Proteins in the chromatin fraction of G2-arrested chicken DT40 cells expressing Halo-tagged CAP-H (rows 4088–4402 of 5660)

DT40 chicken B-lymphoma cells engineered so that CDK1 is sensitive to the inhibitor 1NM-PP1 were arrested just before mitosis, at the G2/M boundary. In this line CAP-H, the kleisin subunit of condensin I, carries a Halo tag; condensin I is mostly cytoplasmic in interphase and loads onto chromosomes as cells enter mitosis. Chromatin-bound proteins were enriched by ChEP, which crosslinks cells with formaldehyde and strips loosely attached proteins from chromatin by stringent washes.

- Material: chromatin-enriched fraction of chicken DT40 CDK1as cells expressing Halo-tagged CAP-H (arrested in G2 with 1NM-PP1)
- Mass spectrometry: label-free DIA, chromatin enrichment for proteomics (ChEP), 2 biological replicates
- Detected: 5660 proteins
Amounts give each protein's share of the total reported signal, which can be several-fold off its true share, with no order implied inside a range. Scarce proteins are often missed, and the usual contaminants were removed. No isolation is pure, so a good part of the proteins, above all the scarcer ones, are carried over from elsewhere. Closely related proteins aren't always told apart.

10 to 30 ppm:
- A0A8V0ZB43 Proteasome assembly chaperone 3
- AKTIP AKT-interacting protein [Q5ZJJ5]
- ALKBH5 RNA demethylase ALKBH5 [F1NIA5]
- ATG101 Autophagy-related protein 101 [A0A8V1A363]
- ATP1B3 Sodium/potassium-transporting ATPase subunit beta-3 [P33879]
- ATP5E ATP5E synthase [A0A8V0YNP2]
- BCL2L1 Bcl-2-like protein 1 [Q07816]
- CAAP1 Caspase activity and apoptosis inhibitor 1 [E1BSD0]
- CAMSAP1 Calmodulin regulated spectrin associated protein 1 [A0A8V1AEP4]
- CBL E3 ubiquitin-protein ligase CBL [A0A8V0ZY53]
- CCDC134 Coiled-coil domain containing 134 [A0A8V0YA16]
- CCDC66 Coiled-coil domain containing 66 [A0A8V1A613]
- CDK3 Cyclin dependent kinase 3 [F1NA68]
- CEP44 Centrosomal protein of 44 kDa [A0A8V0XED1]
- CEP97 Centrosomal protein 97 [A0A8V0XK50]
- CFL2 Cofilin-2 [P21566]
- CNOT6 poly(A)-specific ribonuclease [A0A8V0YRF3]
- COMMD10 COMM domain containing 10 [A0A8V0Y1H1]
- COPS8 COP9 signalosome complex subunit 8 [A0A1D5P6D2]
- CRCP DNA-directed RNA polymerase III subunit RPC9 [A0A8V1AJW0]
- DBF4 Protein DBF4 homolog A [A0A3Q3AW61]
- DOCK11 Dedicator of cytokinesis 11 [A0A8V0YI06]
- DPH7 methylated diphthine methylhydrolase [A0A1D5P6U5]
- E2F3 E2F transcription factor 3 [A0A8V0XRX4]
- ECH1 Enoyl-CoA hydratase 1 [A0A8V0Y2T0]
- FAAHL Amidase domain-containing protein [A0A8V1A316]
- FAHD2A Fumarylacetoacetate hydrolase domain containing 2A [A0A8V0ZJJ0]
- FAM135A Family with sequence similarity 135 member A [A0A8V0X9L1]
- FANCM Fanconi anemia group M protein [A0A1D5PRR9]
- FAR1 Fatty acyl-CoA reductase 1 [Q5ZM72]
- FHIT Bis(5'-adenosyl)-triphosphatase [A0A8V0Z9S7]
- FOCAD Focadhesin [A0A8V0YGL2]
- GALNT2 Polypeptide N-acetylgalactosaminyltransferase [A0A8V0XYE0]
- GOSR2 Golgi SNAP receptor complex member 2 [A0A8V1AC45]
- GPX4 Glutathione peroxidase [A0A8V1AGW9]
- GTF2A2 Transcription initiation factor IIA subunit 2 [A1IIE5]
- HMGCL Hydroxymethylglutaryl-CoA lyase, mitochondrial [P35915]
- HTT Huntingtin [A0A8V0YVY1]
- IDE Insulin degrading enzyme [A0A8V0ZI42]
- JUND Transcription factor JunD [P27921]
- KDM1B KDM1B demethylase [A0A8V0XYI2]
- KIAA1522 NHS like 3 [A0A8V0Z2N9]
- KIF6 Kinesin-like protein [A0A8V0Z626]
- KLHL18 Kelch like family member 18 [A0A8V1A9R5]
- LAP3 Cytosol aminopeptidase [A0A8V0YG48]
- LOC107049545 Cytochrome c oxidase subunit 5B, mitochondrial [A0A8V0Z2Y8]
- LOC107056693 Leucine rich repeat containing 8 VRAC subunit B [E1BZK2]
- LOC420992 U1-type domain-containing protein [E1BSP5]
- LRRC8C Leucine rich repeat containing 8 VRAC subunit C [A0A8V0ZQB4]
- LRRFIP1 LRR binding FLII interacting protein 1 [A0A8V0YDF0]
- LTV1 Protein LTV1 homolog [A0A8V0XTG6]
- MANF Mesencephalic astrocyte derived neurotrophic factor [A0A8V1A7N4]
- MAP10 Microtubule associated protein 10 [A0A8V0XYA5]
- MAP3K1 mitogen-activated protein kinase kinase kinase [A0A8V0YIE3]
- MED12L Mediator complex subunit 12L [A0A8V0X6N7]
- METTL2 tRNA N(3)-cytidine methyltransferase METTL2 [Q5ZHP8]
- MLXIP MLX interacting protein [A0A8V0ZXJ9]
- MYSM1 Histone H2A deubiquitinase MYSM1 [Q5F3F2]
- NAA25 N(alpha)-acetyltransferase 25, NatB auxiliary subunit [A0A1D5P768]
- NDUFA4 Cytochrome c oxidase subunit NDUFA4 [R4GGZ2]
- NDUFS3 NADH dehydrogenase [ubiquinone] iron-sulfur protein 3, mitochondrial [A0A8V1A222]
- NIPSNAP2 Nipsnap homolog 2 [F1NZ68]
- NLRP1L Caspase recruitment domain-containing protein 8 [A0A8V0X9S0]
- NQO2 N-ribosyldihydronicotinamide:quinone reductase 2 [A0A8V0YD42]
- NUDT5 Nudix hydrolase 5 [A0A8V0XJL0]
- PACSL Phosphofurin acidic cluster sorting protein 1 [A0A8V0Z6X8]
- PEX5 Peroxisomal targeting signal 1 receptor [A0A8V0ZP66]
- PITPNA Phosphatidylinositol transfer protein alpha isoform [A0A8V1ACC5]
- PPM1M Protein phosphatase, Mg2+/Mn2+ dependent 1M [A0A8V1A9A1]
- PSMB1 Proteasome subunit beta 1 [A0A8V0XYZ5]
- RPP14 Hydroxyacyl-thioester dehydratase type 2 [A0A8V0ZFV6]
- SARAF Store-operated calcium entry-associated regulatory factor [A0A8V0XJT0]
- SFXN2 Sidoreflexin [F1NDD1]
- SH3KBP1 SH3 domain containing kinase binding protein 1 [A0A8V0X7E5]
- SIRT5 NAD-dependent protein deacylase sirtuin-5, mitochondrial [E1BRE2]
- SKA2P1 Spindle and kinetochore-associated protein 2 [A0A8V1AMR7]
- SKIV2L SKI2 subunit of superkiller complex [A0A8V0ZZI7]
- SLC30A5 Proton-coupled zinc antiporter SLC30A5 [Q5ZLF4]
- SNX2 Sorting nexin-2 [A0A8V0X9Z2]
- SNX20 Sorting nexin 20 [A0A8V0ZSH7]
- SPECC1 Sperm antigen with calponin homology and coiled-coil domains 1 [A0A8V1ALX1]
- SRGAP3 SLIT-ROBO Rho GTPase activating protein 3 [A0A1D5PJ10]
- STRADA STE20-related kinase adapter protein alpha [F1NL91]
- TAF1A TATA-box binding protein associated factor, RNA polymerase I subunit A [A0A8V0YZQ3]
- TBCEL Tubulin folding cofactor E like [E1C0G0]
- TBK1 TANK binding kinase 1 [A0A8V0YQ76]
- TCF4 Transcription factor 4 [A0A8V0YCN1]
- THG1L tRNA(His) guanylyltransferase [A0A8V0YWL0]
- TMED7 Transmembrane p24 trafficking protein 7 [A0A8V0Y5T8]
- TMEM33 Transmembrane protein 33 [A0A8V0YKT5]
- TMX4 Thioredoxin related transmembrane protein 4 [A0A8V0Z5Y9]
- TRAPPC11 Trafficking protein particle complex subunit 11 [Q5ZI89]
- TRIM59 Tripartite motif-containing protein 59 [Q5ZMD4]
- TSC22D4 TSC22 domain family protein 3 [A0A8V0YHV7]
- TUBGCP4 Gamma-tubulin complex component [A0A8V0WZC0]
- ULK3 Serine/threonine-protein kinase ULK3 [A0A8V0ZTC0]
- USP25 Ubiquitin specific peptidase 25 [A0A8V0XRD4]
- USP33 Ubiquitin carboxyl-terminal hydrolase [A0A8V0ZQA0]
- UVSSA UV-stimulated scaffold protein A [A0A8V0Z180]
- VPS13B Vacuolar protein sorting 13 homolog B [A0A8V0YH92]
- VPS13C Vacuolar protein sorting 13 homolog C [A0A8V1A109]
- VPS18 Vacuolar protein sorting-associated protein 18 homolog [A0A8V0ZV73]
- WDR47 WD repeat domain 47 [A0A8V0YL57]
- WDR91 WD repeat-containing protein 91 [Q5ZLL7]
- WWOX WW domain-containing oxidoreductase [Q5F389]
- XBP1 X-box-binding protein 1 [A0A8V0ZPR6]
- YTHDF2 YTH domain-containing family protein [A0A8V0YT72]
- ZER1 Zyg-11 related cell cycle regulator [F1NI66]
- ZFP64 ZFP64 zinc finger protein [A0A8V0YRV7]
- ZNF212 Zinc finger protein 777-like [A0A8V1AFJ1]
- ZNF302 Zinc finger protein 302 [A0A8V1AB73]

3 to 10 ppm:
- A0A8V0X4Y2 Histone acetyltransferase
- A0A8V0XMZ4 Nesprin-1
- A0A8V0Y090 Sterile alpha motif domain containing 4B
- A0A8V0ZVA9 Granulins domain-containing protein
- A0A8V1A3N8 PYM homolog 1, exon junction complex associated factor
- A0A8V1ADL2 Zinc finger protein 777
- ABI2 Abl interactor 2 [A0A8V0ZNG0]
- ACAD8 Acyl-CoA dehydrogenase family member 8 [F1NNW2]
- ACBD5 Acyl-CoA-binding domain-containing protein 5 [Q5ZHQ6]
- ACSS1A Acetyl-coenzyme A synthetase [F1NLR1]
- AGO1 Argonaute 1, RISC catalytic component [A0A1D5PXD8]
- AKT1 RAC-alpha serine/threonine-protein kinase [A0A8V0Z0D0]
- ANKK1 Ankyrin repeat and kinase domain containing 1 [A0A8V1A378]
- ANKRD54 Ankyrin repeat domain-containing protein 54 [A0A8V0Y9N2]
- AP1S2 Adaptor related protein complex 1 sigma 2 subunit [A0A8V0XBM2]
- ATG4B Cysteine protease ATG4B [Q6PZ02]
- ATPAF2 ATP synthase mitochondrial F1 complex assembly factor 2 [E1BUZ7]
- BCAP29 Endoplasmic reticulum transmembrane protein [E1C310]
- BCR BCR activator of RhoGEF and GTPase [E1C0M5]
- BHLHE40 Class E basic helix-loop-helix protein 40 [A0A8V0ZLK4]
- BRCA2 BRCA2, DNA repair associated [A0A8V0XW53]
- BROX BRO1 domain-containing protein BROX [E1BY06]
- BTF3 Transcription factor BTF3 [A0A8V0Y729]
- C10orf88 Chromosome 10 open reading frame 88 [A0A8V0X9X0]
- C2CD5 C2 calcium dependent domain containing 5 [A0A8V0YW71]
- CAMK2G calcium/calmodulin-dependent protein kinase [A0A8V0ZB33]
- CASC4 Protein GOLM2 [A0A1D5PFD3]
- CCDC43 Coiled-coil domain-containing protein 43 [Q5ZK95]
- CCNDBP1 Cyclin D1 binding protein 1 [A0A8V1A5F4]
- CCNE2 Cyclin E2 [A0A8V0Y9G0]
- CD72 CD72 molecule [A0A3S5ZP30]
- CDC23 Cell division cycle 23 [A0A1L1RXQ1]
- CDC42BPB non-specific serine/threonine protein kinase [A0A8V0YK18]
- CEP41 Centrosomal protein of 41 kDa [E1C065]
- CEP95 Centrosomal protein 95 [A0A8V1AC39]
- CGAS Cyclic GMP-AMP synthase [A0A8V0X930]
- ChALK5 TGF-beta receptor type-1 [Q06900]
- CHST2 Sulfotransferase [A0A1D5NVT2]
- CNOT9 CCR4-NOT transcription complex subunit 9 [A0A8V0ZJK7]
- COMMD1 COMM domain-containing protein 1 [A0A8V0YX63]
- CTSD Cathepsin D [Q05744]
- CYBA Cytochrome b-245 light chain [A0A8V0Y6U6]
- DBI Acyl-CoA-binding protein [Q9PRL8]
- DCP1B 5'-(N(7)-methylguanosine 5'-triphospho)-[mRNA] hydrolase [A0A3Q2U9U1]
- DCTD dCMP deaminase [A0A8V0Y0N5]
- DCTN3 Dynactin subunit 3 [A0A8V0Y2J9]
- DENND5B DENN domain containing 5B [A0A3Q2UHC2]
- DIS3L DIS3-like exonuclease 1 [A0A8V0Z3V0]
- DNAJC24 DnaJ heat shock protein family (Hsp40) member C24 [A0A8V0Z9J5]
- DPY19L1 C-mannosyltransferase DPY19L1 [A0A8V0ZG21]
- DYNC2H1 Cytoplasmic dynein 2 heavy chain 1 [A0A8V0XK27]
- ECI1 Enoyl-CoA delta isomerase 1 [A0A8V0YYX3]
- EDRF1 Erythroid differentiation regulatory factor 1 [A0A8V0XFQ7]
- EIF2B2 Translation initiation factor eIF-2B subunit beta [A0A8V0XRM9]
- ENO3 Beta-enolase [P07322]
- ERP29 Endoplasmic reticulum protein 29 [F1NRM8]
- FAM114A2 Family with sequence similarity 114 member A2 [A0A8V0YB38]
- FAM204A Family with sequence similarity 204 member A [A0A8V0XAZ9]
- FAM45A Family with sequence similarity 45 member A [A0A8V0X4Q7]
- FARS2 phenylalanine--tRNA ligase [A0A8V0Y923]
- FBXL18 F-box and leucine rich repeat protein 18 [A0A8V0ZPF9]
- FBXO46 F-box protein 46 [A0A8V0XV29]
- FER1L6 Fer-1 like family member 6 [A0A8V0XV73]
- FMR1 FMRP translational regulator 1 [A0A8V0Z2R0]
- GCDH Glutaryl-CoA dehydrogenase, mitochondrial [A0A8V0X9H4]
- GET4 Golgi to ER traffic protein 4 homolog [Q5ZKG8]
- GID4 GID complex subunit 4 homolog [A0A8V0Z3G6]
- GIMAP8 AIG1-type G domain-containing protein [A0A8V1ADB3]
- GLCCI1 Glucocorticoid induced 1 [A0A8V0XML1]
- GMDS GDP-mannose 4,6-dehydratase [A0A8V0YA28]
- GNAI1 Guanine nucleotide-binding protein G(i) subunit alpha-1 [P50146]
- GSN Gelsolin [O93510]
- GTF3C6 Ral transcription factor IIIC subunit 6 [A0A8V0YNM7]
- GVINP1 VLIG-type G domain-containing protein [A0A8V0Y6R0]
- HAGH Hydroxyacylglutathione hydrolase, mitochondrial [A0A8V0Z169]
- HAO2 Hydroxyacid oxidase 2 [A0A8V1A097]
- HCCS Holocytochrome c-type synthase [Q5F339]
- HDAC4 Histone deacetylase 4 [P83038]
- HJURP Holliday junction recognition protein [A0A8V0XIP6]
- HPS3 HPS3 biogenesis of lysosomal organelles complex 2 subunit 1 [A0A8V0X460]
- HTATIP2 Oxidoreductase HTATIP2 [A0A1L1RLC7]
- HYI Putative hydroxypyruvate isomerase [A0A8V0ZK35]
- IFT140 Intraflagellar transport 140 [A0A8V0Z0L4]
- IFT80 Intraflagellar transport 80 [A0A8V0X736]
- IKBKE Inhibitor of nuclear factor kappa B kinase subunit epsilon [A0A8V1A762]
- ILRUN Protein ILRUN [Q5F3N9]
- INPP4B phosphatidylinositol-3,4-bisphosphate 4-phosphatase [A0A1D5PYC2]
- ITSN2 Intersectin 2 [A0A8V0XUR7]
- IVNS1ABP Influenza virus NS1A binding protein [A0A1D5NXS8]
- JADE2 Jade family PHD finger 2 [A0A8V0YJE4]
- KANSL1L KAT8 regulatory NSL complex subunit 1 like [A0A8V0YAS4]
- KIF26B Kinesin family member 26B [A0A8V0XZF4]
- KLHDC2 Kelch domain containing 2 [A0A8V0ZGB3]
- KLHL13 Kelch-like protein 13 [Q5ZLD3]
- KLHL24 Kelch like family member 24 [A0A3Q2U665]
- LDAH Lipid droplet-associated hydrolase [Q5F477]
- LOC101749531 IQ motif containing GTPase activating protein 3 [A0A8V1ACU5]
- LOC112530621 CCHC-type domain-containing protein [A0A8V0XTM3]
- LOC121106461 BTB domain and CNC homolog 2 [A0A3Q2UDQ5]
- LOC415780 TAFH domain-containing protein [A0A8V0XW40]
- LOC431092 EEF1A lysine methyltransferase 4 [A0A8V0YJG7]
- LOC772071 ENTH domain-containing protein [A0A8V0YM69]
- LONRF2 LON peptidase N-terminal domain and ring finger 2 [A0A8V0YVL9]
- LRR1 Leucine rich repeat protein 1 [A0A8V0Z8F8]
- LYPLAL1 palmitoyl-protein hydrolase [A0A8V0Z1P7]
- MAFF Transcription factor MafF [Q90595]
- MAML1 Mastermind like transcriptional coactivator 1 [A0A8V0Z600]
- MARK3 non-specific serine/threonine protein kinase [A0A8V0YLV1]
- MCM10 Protein MCM10 homolog [A0A8V0XL04]
- MCUR1 Mitochondrial calcium uniporter regulator 1 [A0A8V0XVY6]
- MECR Enoyl-[acyl-carrier-protein] reductase, mitochondrial [A0A8V0YNQ7]
- MED29 Mediator of RNA polymerase II transcription subunit 29 [A0A8V0Y004]
- MED31 Mediator of RNA polymerase II transcription subunit 31 [A0A8V1ALD2]
- METTL10 EEF1A lysine methyltransferase 2 [A0A8V0X7P0]
- METTL6 tRNA N(3)-methylcytidine methyltransferase [A0A8V0YYD4]
- MMGT1 Membrane magnesium transporter 1 [A0A8V0YWQ1]
- MRPL10 Large ribosomal subunit protein uL10m [A0A8V0ZP71]
- MRPL38 Large ribosomal subunit protein mL38 [A0A8V1AKM3]
- MRPL43 Large ribosomal subunit protein mL43 [A0A8V0Z6E3]
- MRPS22 Mitochondrial ribosomal protein S22 [A0A8V1A408]
- MRPS35 Mitochondrial ribosomal protein S35 [A0A1D5P7Q3]
- MTERF3 Transcription termination factor 3, mitochondrial [Q5ZJC8]
- MTX2 Metaxin 2 [A0A8V0ZYH8]
- MYO6 Unconventional myosin-VI [A0A8V0XBD4]
- NACC2 NACC family member 2 [Q5ZI70]
- NDUFS5 NADH dehydrogenase [ubiquinone] iron-sulfur protein 5 [A0A8V0Z382]
- NR2F6 Nuclear receptor subfamily 2 group F member 6 [A0A1D5NUT5]
- NUS1 ditrans,polycis-polyprenyl diphosphate synthase [(2E,6E)-farnesyldiphosphate specific] [F1N8Y0]
- OSBPL11 Oxysterol-binding protein [A0A8V0ZEV4]
- OSTC Oligosaccharyltransferase complex subunit OSTC [Q5ZJR3]
- PDXDC1 Pyridoxal dependent decarboxylase domain containing 1 [A0A1D5PXN7]
- PGAM5 Serine/threonine-protein phosphatase PGAM5, mitochondrial [A0A8V0ZA69]
- PHF13 PHD finger protein 13 [A0A8V0Z8K9]
- PHKA1 Phosphorylase b kinase regulatory subunit [A0A8V0YVG5]
- PIK3C3 Phosphatidylinositol 3-kinase catalytic subunit type 3 [A0A3Q2UDQ7]
- PKN3 protein kinase C [A0A3Q3B2F1]
- PLCL2 Phosphoinositide phospholipase C [A0A8V0XBN2]
- PMPCA Peptidase, mitochondrial processing alpha subunit [A0A8V1AJI3]
- POC1B POC1 centriolar protein homolog B [A0A8V0YD61]
- POLR3H DNA-directed RNA polymerase subunit [A0A1L1RZW5]
- PPIF Peptidyl-prolyl cis-trans isomerase [A0A8V0ZEN0]
- PTGES3L Prostaglandin E synthase 3 (cytosolic)-like [A0A8V0ZPX6]
- RABGEF1 RAB guanine nucleotide exchange factor 1 [A0A8V1AP21]
- RABL3 Rab-like protein 3 [A0A8V1A8I5]
- RBM41 RNA binding motif protein 41 [A0A8V0Z205]
- RFX3 Transcription factor RFX3 [A0A8V0YBC8]
- RGP1 RGP1 homolog, RAB6A GEF complex partner 1 [A0A8V0YBU0]
- RLTPR Capping protein regulator and myosin 1 linker 2 [A0A8V0ZPC8]
- RNASEL Ribonuclease L [A0A8V0XZ22]
- RNF214 Ring finger protein 214 [A0A8V0ZTZ3]
- RXRG Retinoic acid receptor RXR-gamma [P28701]
- SALL4 Spalt like transcription factor 4 [Q5F3B8]
- SAMM50 SAMM50 sorting and assembly machinery component [E1C8A2]
- SBF1 SET binding factor 1 [A0A1D5PEM8]
- SDCBP2 Syndecan binding protein 2 [A0A8V0YL87]
- SETD5 SET domain containing 5 [A0A8V0ZCR6]
- SETDB2 Histone-lysine N-methyltransferase SETDB2 [A0A8V0XBN8]
- SH3PXD2A SH3 and PX domains 2A [A0A3Q2U9A8]
- SIAH2 E3 ubiquitin-protein ligase [E1C3Q9]
- SLX4IP SLX4 interacting protein [A0A8V0Z5K7]
- SNUPN Snurportin-1 [Q5ZI43]
- SP4 Sp4 transcription factor [A0A1D5PLW4]
- SPATS2 Spermatogenesis associated serine rich 2 [A0A8V0ZTB3]
- SPOCK2 SPARC (osteonectin), cwcv and kazal like domains proteoglycan 2 [A0A8V0ZJH8]
- SRXN1 sulfiredoxin [A0A3Q2UDS8]
- SSSCA1 Sjoegren syndrome/scleroderma autoantigen 1 [A0A8V0X0C7]
- STMN2 Stathmin-2 [Q90987]
- STX16 Syntaxin 16 [A0A8V0YI90]
- SUFU Suppressor of fused homolog [A0A8V0Z8C3]
- TAF11 TATA-box binding protein associated factor 11 [E1C6Y5]
- TATDN1 Deoxyribonuclease TATDN1 [A0A8V0Y0W3]
- TAX1BP1 Tax1 binding protein 1 [A0A8V0XBD0]
- TBC1D24 TBC1 domain family member 24 [A0A1D5P4W1]
- TBC1D4 TBC1 domain family member 4 [A0A8V0X8Z0]
- TBC1D5 TBC1 domain family member 5 [A0A8V0X5W4]
- TBCK TBC domain-containing protein kinase-like protein [Q5F361]
- TFG Trafficking from ER to golgi regulator [A0A8V0XJ09]
- TKFC Triokinase/FMN cyclase [A0A8V0ZBY4]
- TM9SF2 Transmembrane 9 superfamily member [A0A8V0XMH2]
- TM9SF2L Transmembrane 9 superfamily member [A0A8V0YTU8]
- TMC6 Transmembrane channel-like protein [A0A8V1AJN9]
- TMEM167B Protein kish-B [A0A8V1A1M9]
- TOR1AIP1 Torsin-1A-interacting protein 1 [A0A8V0YFE8]
- TRAPPC4 Trafficking protein particle complex subunit 4 [F1NU38]
- TRAPPC6A Trafficking protein particle complex 6A [A0A8V0XSI5]
- TRPC4AP Transient receptor potential cation channel subfamily C member 4 associated protein [Q5ZKM6]
- TYSND1 Peroxisomal leader peptide-processing protease [A0A8V0ZLD0]
- UBASH3B Ubiquitin associated and SH3 domain containing B [A0A8V1ABG4]
- UBE2D1 Ubiquitin conjugating enzyme E2 D1 [A0A8V0Y1Y4]
- UBQLN1 Ubiquilin 1 [E1C477]
- UGGT1 UDP-glucose glycoprotein glucosyltransferase 1 [A0A8V1A016]
- URM1 Ubiquitin-related modifier 1 [Q5ZJU4]
- VCPKMT Valosin containing protein lysine methyltransferase [A0A8V0ZGE0]
- VEZT Vezatin [A0A8V0YAZ0]
- VHL VHL disease [A0A8V0Z8B2]
- VPS11 Vacuolar protein sorting-associated protein 11 homolog [A0A8V1AB61]
- WDR24 GATOR2 complex protein WDR24 [A0A3Q2U8E6]
- WDR45B WD repeat domain phosphoinositide-interacting protein 3 [Q5ZL16]
- WSB2 WD repeat and SOCS box containing 2 [A0A8V0X026]
- YTHDF3 YTH domain-containing family protein [A0A8V0XFA0]
- ZCCHC11 RNA uridylyltransferase [A0A8V1A0M0]
- ZNF318 Zinc finger protein 318 [A0A8V0XP78]
- ZNF438 Zinc finger protein 438 [A0A8V0XM99]
- ZSWIM1 Zinc finger SWIM-type containing 1 [A0A8V0YU36]